## PA 18:0_16:0

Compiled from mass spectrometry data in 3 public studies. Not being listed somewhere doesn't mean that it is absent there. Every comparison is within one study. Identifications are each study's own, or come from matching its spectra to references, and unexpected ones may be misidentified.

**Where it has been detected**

MIA PaCa-2 cells (Homo sapiens): 1 study
RCC4 cells (Homo sapiens): 1 study
bone marrow-derived macrophages (Mus musculus): 1 study

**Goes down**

LPS plus IFNγ vs untreated, in bone marrow-derived macrophages from mice: 2.2x (n=4)